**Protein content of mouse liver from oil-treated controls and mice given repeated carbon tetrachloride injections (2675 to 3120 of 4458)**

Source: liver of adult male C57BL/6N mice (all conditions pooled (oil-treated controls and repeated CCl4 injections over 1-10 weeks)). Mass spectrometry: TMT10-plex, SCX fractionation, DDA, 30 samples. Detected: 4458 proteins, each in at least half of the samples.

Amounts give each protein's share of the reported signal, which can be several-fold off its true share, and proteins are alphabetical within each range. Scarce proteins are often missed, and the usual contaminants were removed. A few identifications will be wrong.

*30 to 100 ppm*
symbol,description
Aars2,"Alanine--tRNA ligase, mitochondrial"
Aarsd1,Alanyl-tRNA editing protein Aarsd1
Abcb8,Mitochondrial potassium channel ATP-binding subunit
Abcf2,ATP-binding cassette sub-family F member 2
Abcg2,Broad substrate specificity ATP-binding cassette transporter ABCG2
Abhd16a,Phosphatidylserine lipase ABHD16A
Abhd6,Monoacylglycerol lipase ABHD6
Abi1,Abl interactor 1
Acot1,Acyl-coenzyme A thioesterase 1
Acot8,Acyl-coenzyme A thioesterase 8
Acot9/Acot10,"Acyl-coenzyme A thioesterase 9, mitochondrial"
Acp5,Tartrate-resistant acid phosphatase type 5
Actr10,Actin-related protein 10
Acyp2,Acylphosphatase-2
Ado,2-aminoethanethiol dioxygenase
Adprh,ADP-ribosylhydrolase ARH1
Adprs,ADP-ribosylhydrolase ARH3
Agfg1,Arf-GAP domain and FG repeat-containing protein 1
Agk,"Acylglycerol kinase, mitochondrial"
Agpat3,1-acyl-sn-glycerol-3-phosphate acyltransferase gamma
Agps,"Alkyldihydroxyacetonephosphate synthase, peroxisomal"
Aif1,Allograft inflammatory factor 1
Akr1b8,Aldose reductase-related protein 2
Aldh1l2,Mitochondrial 10-formyltetrahydrofolate dehydrogenase
Aldoc,Fructose-bisphosphate aldolase C
Amfr,E3 ubiquitin-protein ligase AMFR
Ampd2,AMP deaminase 2
Ankrd17,Ankyrin repeat domain-containing protein 17
Ankrd28,Serine/threonine-protein phosphatase 6 regulatory ankyrin repeat subunit A
Apoa5,Apolipoprotein A-V
Apobec2,C->U-editing enzyme APOBEC-2
Apoc1,Apolipoprotein C-I
Apoc4,Apolipoprotein C-IV
Apom,Apolipoprotein M
Arfgef2,Brefeldin A-inhibited guanine nucleotide-exchange protein 2
Arl8b,ADP-ribosylation factor-like protein 8B
Arpc1a,Actin-related protein 2/3 complex subunit 1A
Ascc3,Activating signal cointegrator 1 complex subunit 3
Atp1a2,Sodium/potassium-transporting ATPase subunit alpha-2
Atp6v1d,V-type proton ATPase subunit D
Atp6v1f,V-type proton ATPase subunit F
Atp6v1g1,V-type proton ATPase subunit G 1
Atrx,Transcriptional regulator ATRX
Baiap2,BAR/IMD domain-containing adapter protein 2
Banf1,Barrier-to-autointegration factor
Bax,Apoptosis regulator BAX
Bcas2,Pre-mRNA-splicing factor SPF27
Bet1,BET1 homolog
Bltp1,Bridge-like lipid transfer protein family member 1
Bnip1,Vesicle transport protein SEC20
C2cd2l,Phospholipid transfer protein C2CD2L
Cab39l,Calcium-binding protein 39-like
Camk2g,Calcium/calmodulin-dependent protein kinase type II subunit gamma
Camp,Cathelicidin antimicrobial peptide
Carm1,Histone-arginine methyltransferase CARM1
Cask,Peripheral plasma membrane protein CASK
Casq2,Calsequestrin-2
Cav1,Caveolin-1
Cbr2,Carbonyl reductase [NADPH] 2
Cbr3,Carbonyl reductase [NADPH] 3
Cbx5,Chromobox protein homolog 5
Ccdc124,Coiled-coil domain-containing protein 124
Ccdc6,Coiled-coil domain-containing protein 6
Cd163,Scavenger receptor cysteine-rich type 1 protein M130
Cda,Cytidine deaminase
Cdc73,Parafibromin
Cdkn2aip,CDKN2A-interacting protein
Cds2,Phosphatidate cytidylyltransferase 2
Cela1,Chymotrypsin-like elastase family member 1
Cers2,Ceramide synthase 2
Chmp1a,Charged multivesicular body protein 1a
Chmp1b1/Chmp1b2,Charged multivesicular body protein 1B1
Chtop,Chromatin target of PRMT1 protein
Cideb,Lipid transferase CIDEB
Cltb,Clathrin light chain B
Cmtr1,Cap-specific mRNA (nucleoside-2'-O-)-methyltransferase 1
Cnot3,CCR4-NOT transcription complex subunit 3
Cog2,Conserved oligomeric Golgi complex subunit 2
Cog5,Conserved oligomeric Golgi complex subunit 5
Col12a1,Collagen alpha-1(XII) chain
Col6a6,Collagen alpha-6(VI) chain
Commd1,COMM domain-containing protein 1
Commd9,COMM domain-containing protein 9
Comtd1,Catechol O-methyltransferase domain-containing protein 1
Cops8,COP9 signalosome complex subunit 8
Cox7a2l,"Cytochrome c oxidase subunit 7A2-like, mitochondrial"
Cox7c,"Cytochrome c oxidase subunit 7C, mitochondrial"
Cpa1,Carboxypeptidase A1
Cpb2,Carboxypeptidase B2
Crbn,Protein cereblon
Cryzl1,Quinone oxidoreductase-like protein 1
Csrp2,Cysteine and glycine-rich protein 2
Cstf2/Cstf2t,Cleavage stimulation factor subunit 2
Cwc22,Pre-mRNA-splicing factor CWC22 homolog
Cyp2c37,Cytochrome P450 2C37
Cyp2c55,Cytochrome P450 2C55
Cyp39a1,24-hydroxycholesterol 7-alpha-hydroxylase
Cyp4b1,Cytochrome P450 4B1
Dag1,Dystroglycan 1
Dcaf8,DDB1- and CUL4-associated factor 8
Dcakd,Dephospho-CoA kinase domain-containing protein
Dgat1,Diacylglycerol O-acyltransferase 1
Dnajc2,DnaJ homolog subfamily C member 2
Dnajc25,DnaJ homolog subfamily C member 25
Dnajc8,DnaJ homolog subfamily C member 8
Dnmt1,DNA (cytosine-5)-methyltransferase 1
Dohh,Deoxyhypusine hydroxylase
Dop1b,Protein DOP1B
Dtd1,D-aminoacyl-tRNA deacylase 1
Dtd2,D-aminoacyl-tRNA deacylase 2
Dynlt3,Dynein light chain Tctex-type 3
Ebp,"3-beta-hydroxysteroid-Delta(8),Delta(7)-isomerase"
Eef1a2,Elongation factor 1-alpha 2
Eif2b4,Translation initiation factor eIF2B subunit delta
Eif2s3y,"Eukaryotic translation initiation factor 2 subunit 3, Y-linked"
Eipr1,EARP and GARP complex-interacting protein 1
Elovl5,Very long chain fatty acid elongase 5
Elp3,Elongator complex protein 3
Emc7,Endoplasmic reticulum membrane protein complex subunit 7
Eml4,Echinoderm microtubule-associated protein-like 4
Eng,Endoglin
Epb42,Protein 4.2
Epm2aip1,EPM2A-interacting protein 1
Epx,Eosinophil peroxidase
Erlin1,Erlin-1
Evi5,Ecotropic viral integration site 5 protein
Exoc4,Exocyst complex component 4
Exoc8,Exocyst complex component 8
Exosc10,Exosome complex component 10
F12,Coagulation factor XII
F5,Coagulation factor V
F9,Coagulation factor IX
Fabp7,"Fatty acid-binding protein, brain"
Fadd,FAS-associated death domain protein
Fads6,Fatty acid desaturase 6
Faf1,FAS-associated factor 1
Fam114a2,Protein FAM114A2
Fam83h,Protein FAM83H
Fau,Ubiquitin-like FUBI-ribosomal protein eS30 fusion protein
Fbln1,Fibulin-1
Fcsk,L-fucose kinase
Fgl1,Fibrinogen-like protein 1
Fhl3,Four and a half LIM domains protein 3
Flot1,Flotillin-1
Flt1,Vascular endothelial growth factor receptor 1
Gabarapl1,Gamma-aminobutyric acid receptor-associated protein-like 1
Gatd1,Glutamine amidotransferase-like class 1 domain-containing protein 1
Gbp2,Guanylate-binding protein 2
Gcc2,GRIP and coiled-coil domain-containing protein 2
Gga1,ADP-ribosylation factor-binding protein GGA1
Ggct,Gamma-glutamylcyclotransferase
Gjb1,Gap junction beta-1 protein
Glb1,Beta-galactosidase
Glyr1,Cytokine-like nuclear factor N-PAC
Gna11,Guanine nucleotide-binding protein subunit alpha-11
Gpcpd1,Glycerophosphocholine phosphodiesterase GPCPD1
Grb14,Growth factor receptor-bound protein 14
Gripap1,GRIP1-associated protein 1
Guk1,Guanylate kinase
Gyg1,Glycogenin-1
H2ac20/Hist2h2aa1/H2aj/…,Histone H2A type 2-C
Habp2,Factor VII-activating protease
Habp4,Intracellular hyaluronan-binding protein 4
Hacd2,Very-long-chain (3R)-3-hydroxyacyl-CoA dehydratase 2
Hdgfl2,Hepatoma-derived growth factor-related protein 2
Herpud1,Homocysteine-responsive endoplasmic reticulum-resident ubiquitin-like domain member 1 protein
Hk1,Hexokinase-1
Hmga1,High mobility group protein HMG-I/HMG-Y
Hmgn2,Non-histone chromosomal protein HMG-17
Hmox1,Heme oxygenase 1
Hnrnpdl,Heterogeneous nuclear ribonucleoprotein D-like
Hook1,Protein Hook homolog 1
Hpn,Serine protease hepsin
Hydin,Hydrocephalus-inducing protein
Iba57,"Iron-sulfur cluster assembly factor IBA57, mitochondrial"
Ifi27l2b,Interferon alpha-inducible protein 27-like protein 2B
Ifi30,Gamma-interferon-inducible lysosomal thiol reductase
Ifit1,Antiviral innate immune response effector IFIT1
Il1rap,Interleukin-1 receptor accessory protein
Inf2,Inverted formin-2
Isoc2b,Isochorismatase domain-containing protein 2B
Itgb3,Integrin beta-3
Jak1,Tyrosine-protein kinase JAK1
Kcmf1,E3 ubiquitin-protein ligase KCMF1
Kgd4,Alpha-ketoglutarate dehydrogenase component 4
Kpna2,Importin subunit alpha-1
Lama5,Laminin subunit alpha-5
Lamb1,Laminin subunit beta-1
Lancl2,LanC-like protein 2
Ldlr,Low-density lipoprotein receptor
Lgals3,Galectin-3
Lgals8,Galectin-8
Lgalsl,Galectin-related protein
Lias,"Lipoyl synthase, mitochondrial"
Lin7c,Protein lin-7 homolog C
Lmf1,Lipase maturation factor 1
Lsg1,Large subunit GTPase 1 homolog
Lsm14a,Protein LSM14 homolog A
Lsm3,U6 snRNA-associated Sm-like protein LSm3
Ltn1,E3 ubiquitin-protein ligase listerin
Lyar,Cell growth-regulating nucleolar protein
Lyplal1,Lysophospholipase-like protein 1
Macroh2a2,Core histone macro-H2A.2
Magt1,Dolichyl-diphosphooligosaccharide--protein glycosyltransferase subunit MAGT1
Man2b2,Epididymis-specific alpha-mannosidase
Manba,Beta-mannosidase
Mapk3,Mitogen-activated protein kinase 3
Marchf5,E3 ubiquitin-protein ligase MARCHF5
Marcks,Myristoylated alanine-rich C-kinase substrate
Mark3,MAP/microtubule affinity-regulating kinase 3
Mcat,"Malonyl-CoA-acyl carrier protein transacylase, mitochondrial"
Mcm4,DNA replication licensing factor MCM4
Mms19,MMS19 nucleotide excision repair protein homolog
Mrpl28,Large ribosomal subunit protein bL28m
Mrpl4,Large ribosomal subunit protein uL4m
Mrpl40,Large ribosomal subunit protein mL40
Mrpl46,Large ribosomal subunit protein mL46
Mrps10,Small ribosomal subunit protein uS10m
Mrps14,Small ribosomal subunit protein uS14m
Mrps15,Small ribosomal subunit protein uS15m
Mrps16,Small ribosomal subunit protein bS16m
Mrps18a,Large ribosomal subunit protein mL66
Mrps25,Small ribosomal subunit protein mS25
Mrps34,Small ribosomal subunit protein mS34
Mtfp1,Mitochondrial fission process protein 1
Mtif2,"Translation initiation factor IF-2, mitochondrial"
Naa10/Naa11,N-alpha-acetyltransferase 10
Nae1,NEDD8-activating enzyme E1 regulatory subunit
Napg,Gamma-soluble NSF attachment protein
Nasp,Nuclear autoantigenic sperm protein
Nat10,RNA cytidine acetyltransferase
Ndrg1,Protein NDRG1
Ndufaf6,"NADH dehydrogenase (ubiquinone) complex I, assembly factor 6"
Ndufb3,NADH dehydrogenase [ubiquinone] 1 beta subcomplex subunit 3
Necap1,Adaptin ear-binding coat-associated protein 1
Nek9,Serine/threonine-protein kinase Nek9
Nemf,Ribosome quality control complex subunit NEMF
Nfkb1,Nuclear factor NF-kappa-B p105 subunit
Nhp2,H/ACA ribonucleoprotein complex subunit 2
Niban2,Protein Niban 2
Nme3,Nucleoside diphosphate kinase 3
Nmnat3,Nicotinamide/nicotinic acid mononucleotide adenylyltransferase 3
Nop2,28S rRNA (cytosine-C(5))-methyltransferase
Nr3c1,Glucocorticoid receptor
Nubp1,Cytosolic Fe-S cluster assembly factor NUBP1
Nubpl,Iron-sulfur cluster transfer protein NUBPL
Nudt16,U8 snoRNA-decapping enzyme
Nudt2,Bis(5'-nucleosyl)-tetraphosphatase [asymmetrical]
Nudt4,Diphosphoinositol polyphosphate phosphohydrolase 2
Nup35,Nucleoporin NUP35
Nup50,Nuclear pore complex protein Nup50
Nup98,Nuclear pore complex protein Nup98-Nup96
Nutf2,Nuclear transport factor 2
Nxf1,Nuclear RNA export factor 1
Oasl1,2'-5'-oligoadenylate synthase-like protein 1
Ogn,Mimecan
Ormdl1,ORM1-like protein 1
Osbpl9,Oxysterol-binding protein-related protein 9
Osgep,tRNA N6-adenosine threonylcarbamoyltransferase
Otud6b,Deubiquitinase OTUD6B
Otulin,Ubiquitin thioesterase otulin
P06330,Ig heavy chain V region AC38 205.12
P2rx4,P2X purinoceptor 4
Paip1,Polyadenylate-binding protein-interacting protein 1
Parl,"Presenilin-associated rhomboid-like protein, mitochondrial"
Parn,Poly(A)-specific ribonuclease PARN
Pbdc1,Protein PBDC1
Pcbd2,Pterin-4-alpha-carbinolamine dehydratase 2
Pdcd5,Programmed cell death protein 5
Pde3b,"cGMP-inhibited 3',5'-cyclic phosphodiesterase 3B"
Pdia2,Protein disulfide-isomerase A2
Pdk2,"[Pyruvate dehydrogenase (acetyl-transferring)] kinase isozyme 2, mitochondrial"
Pex11g,Peroxisomal membrane protein 11C
Pex16,Peroxisomal membrane protein PEX16
Pex26,Peroxisome assembly protein 26
Pex7,Peroxisomal targeting signal 2 receptor
Phkg2,"Phosphorylase b kinase gamma catalytic chain, liver/testis isoform"
Phlda1,Pleckstrin homology-like domain family A member 1
Pi4k2a,Phosphatidylinositol 4-kinase type 2-alpha
Pigk,GPI-anchor transamidase
Pik3r1,Phosphatidylinositol 3-kinase regulatory subunit alpha
Pin1,Peptidyl-prolyl cis-trans isomerase NIMA-interacting 1
Pitpnc1,Cytoplasmic phosphatidylinositol transfer protein 1
Plekho2,Pleckstrin homology domain-containing family O member 2
Plod1,"Procollagen-lysine,2-oxoglutarate 5-dioxygenase 1"
Plscr1,Phospholipid scramblase 1
Polr2b,DNA-directed RNA polymerase II subunit RPB2
Ppfibp1,Liprin-beta-1
Ppic,Peptidyl-prolyl cis-trans isomerase C
Ppp3ca,Protein phosphatase 3 catalytic subunit alpha
Ppp4c,Serine/threonine-protein phosphatase 4 catalytic subunit
Ppp4r1,Serine/threonine-protein phosphatase 4 regulatory subunit 1
Ppp4r3a,Serine/threonine-protein phosphatase 4 regulatory subunit 3A
Ppwd1,Peptidylprolyl isomerase domain and WD repeat-containing protein 1
Prorsd1,Prolyl-tRNA synthetase associated domain-containing protein 1
Prpf4,U4/U6 small nuclear ribonucleoprotein Prp4
Psat1,Phosphoserine aminotransferase
Psmf1,Proteasome inhibitor PI31 subunit
Pspc1,Paraspeckle component 1
Psph,Phosphoserine phosphatase
Ptgs1,Prostaglandin G/H synthase 1
Ptma,Prothymosin alpha
Pts,6-pyruvoyl tetrahydrobiopterin synthase
Pum1,Pumilio homolog 1
Pxmp2,Peroxisomal membrane protein 2
Q91WE4,UPF0729 protein C18orf32 homolog
Q9CYS6,Uncharacterized protein C2orf72 homolog
Rab12,Ras-related protein Rab-12
Rab3gap1,Rab3 GTPase-activating protein catalytic subunit
Rab43,Ras-related protein Rab-43
Rabep1,Rab GTPase-binding effector protein 1
Rad23a,UV excision repair protein RAD23 homolog A
Ranbp10,Ran-binding protein 10
Rap2b,Ras-related protein Rap-2b
Rars2,"Probable arginine--tRNA ligase, mitochondrial"
Rasip1,Ras-interacting protein 1
Rbks,Ribokinase
Rbm12,RNA-binding protein 12
Rbm28,RNA-binding protein 28
Rcc1,Regulator of chromosome condensation
Rdh14,Retinol dehydrogenase 14
Rer1,Protein RER1
Rilp,Rab-interacting lysosomal protein
Rnf2,E3 ubiquitin-protein ligase RING2
Rnmt,mRNA cap guanine-N(7) methyltransferase
Rnps1,RNA-binding protein with serine-rich domain 1
Rpe,Ribulose-phosphate 3-epimerase
Rpl36a,Large ribosomal subunit protein eL42
Rps27,Small ribosomal subunit protein eS27
Rps29,Small ribosomal subunit protein uS14
Rraga/Rragb,Ras-related GTP-binding protein A
Rras2,Ras-related protein R-Ras2
Rtn1,Reticulon-1
Rtn3,Reticulon-3
Rufy1,RUN and FYVE domain-containing protein 1
Sar1a,Small COPII coat GTPase SAR1A
Sat2,Thialysine N-epsilon-acetyltransferase
Sbf1,Myotubularin-related protein 5
Scamp4,Secretory carrier-associated membrane protein 4
Scrib,Protein scribble homolog
Sdc1,Syndecan-1
Selenot,Thioredoxin reductase-like selenoprotein T
Septin4,Septin-4
Septin8,Septin-8
Serf2,Small EDRK-rich factor 2
Serpina6,Corticosteroid-binding globulin
Sf3a2,Splicing factor 3A subunit 2
Sfn,14-3-3 protein sigma
Sirt5,"NAD-dependent protein deacylase sirtuin-5, mitochondrial"
Skap2,Src kinase-associated phosphoprotein 2
Slc10a1,Hepatic sodium/bile acid cotransporter
Slc12a7,Solute carrier family 12 member 7
Slc25a25,Mitochondrial adenyl nucleotide antiporter SLC25A25
Slc25a42,Mitochondrial coenzyme A transporter SLC25A42
Slc27a4,Long-chain fatty acid transport protein 4
Slc38a2,Sodium-coupled neutral amino acid symporter 2
Slc6a12,Sodium- and chloride-dependent betaine transporter
Slc6a13,Sodium- and chloride-dependent GABA transporter 2
Slc7a2,Cationic amino acid transporter 2
Slco2a1,Solute carrier organic anion transporter family member 2A1
Slco2b1,Solute carrier organic anion transporter family member 2B1
Slmap,Sarcolemmal membrane-associated protein
Smap2,Stromal membrane-associated protein 2
Smarcb1,SWI/SNF-related matrix-associated actin-dependent regulator of chromatin subfamily B member 1
Smarce1,SWI/SNF-related matrix-associated actin-dependent regulator of chromatin subfamily E member 1
Snrnp40,U5 small nuclear ribonucleoprotein 40 kDa protein
Snrpe,Small nuclear ribonucleoprotein E
Snta1,Alpha-1-syntrophin
Snx12,Sorting nexin-12
Spg7,Mitochondrial inner membrane m-AAA protease component paraplegin
Sra1,Steroid receptor RNA activator 1
Srp9,Signal recognition particle 9 kDa protein
Srsf4,Serine/arginine-rich splicing factor 4
Ssr3,Translocon-associated protein subunit gamma
Stab1,Stabilin-1
Stam,Signal transducing adapter molecule 1
Stat2,Signal transducer and activator of transcription 2
Strn3,Striatin-3
Stx18,Syntaxin-18
Stx4,Syntaxin-4
Stx7,Syntaxin-7
Sugct,Succinyl-CoA:glutarate CoA-transferase
Sult2a1/Sult2a2,Sulfotransferase 2A1
Supt6h,Transcription elongation factor SPT6
Surf1,Surfeit locus protein 1
Tango2,Transport and Golgi organization 2 homolog
Tars2,"Threonine--tRNA ligase, mitochondrial"
Tbcc,Tubulin-specific chaperone C
Tbl1x/Tbl1xr1,F-box-like/WD repeat-containing protein TBL1X
Tcerg1,Transcription elongation regulator 1
Tefm,"Transcription elongation factor, mitochondrial"
Tex2,Testis-expressed protein 2
Tgtp1/Tgtp2,T-cell-specific guanine nucleotide triphosphate-binding protein 1
Them4,Acyl-coenzyme A thioesterase THEM4
Thtpa,Thiamine-triphosphatase
Thumpd1,THUMP domain-containing protein 1
Timm17b,Mitochondrial import inner membrane translocase subunit Tim17-B
Timm8b,Mitochondrial import inner membrane translocase subunit Tim8 B
Timm9,Mitochondrial import inner membrane translocase subunit Tim9
Tjp3,Tight junction protein ZO-3
Tm9sf1,Transmembrane 9 superfamily member 1
Tmem126a,Transmembrane protein 126A
Tmem260,Protein O-mannosyl-transferase TMEM260
Tmsb10/Tmsb4x,Thymosin beta-10
Tmtc3,Protein O-mannosyl-transferase TMTC3
Tns2,Tensin-2
Tns3,Tensin-3
Tom1l2,TOM1-like protein 2
Tor1b,Torsin-1B
Trappc3,Trafficking protein particle complex subunit 3
Trim14,Tripartite motif-containing protein 14
Trim72,Tripartite motif-containing protein 72
Trmt10c,tRNA methyltransferase 10 homolog C
Tsnax,Translin-associated protein X
Ttc36,Tetratricopeptide repeat protein 36
Tubb6,Tubulin beta-6 chain
Tubg2/Tubg1,Tubulin gamma-2 chain
Tut7,Terminal uridylyltransferase 7
Txlna,Alpha-taxilin
U2surp,U2 snRNP-associated SURP motif-containing protein
Ube2j1,Ubiquitin-conjugating enzyme E2 J1
Ube4a,Ubiquitin conjugation factor E4 A
Ubl4a,Ubiquitin-like protein 4A
Ublcp1,Ubiquitin-like domain-containing CTD phosphatase 1
Ubtf,Nucleolar transcription factor 1
Uevld,Ubiquitin-conjugating enzyme E2 variant 3
Usp19,Ubiquitin carboxyl-terminal hydrolase 19
Vamp2/Vamp3,Vesicle-associated membrane protein 2
Vav2,Guanine nucleotide exchange factor VAV2
Vcpip1,Deubiquitinating protein VCPIP1
Vmp1,Vacuole membrane protein 1
Vps18,Vacuolar protein sorting-associated protein 18 homolog
Vps25,Vacuolar protein-sorting-associated protein 25
Vps28,Vacuolar protein sorting-associated protein 28 homolog
Vps33a,Vacuolar protein sorting-associated protein 33A
Vps37b,Vacuolar protein sorting-associated protein 37B
Vwf,von Willebrand factor
Washc1,WASH complex subunit 1
Wdfy1,WD repeat and FYVE domain-containing protein 1
Wdr12,Ribosome biogenesis protein WDR12
Wdr26,WD repeat-containing protein 26
Wfs1,Wolframin
Zfand2b,AN1-type zinc finger protein 2B
Zfr,Zinc finger RNA-binding protein
Znfx1,NFX1-type zinc finger-containing protein 1
Zranb2,Zinc finger Ran-binding domain-containing protein 2